== Felis catus calcium/calmodulin-dependent protein kinase (CAMK2D) ==

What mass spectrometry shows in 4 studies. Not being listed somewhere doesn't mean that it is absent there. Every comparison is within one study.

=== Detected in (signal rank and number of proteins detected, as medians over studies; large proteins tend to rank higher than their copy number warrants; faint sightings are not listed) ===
heart: #230 of 530 (1 study)
brain: #420 of 1300 (1 study)
skeletal muscle: #570 of 2100 (1 study)
oocytes: #2200 of 3200 (1 study)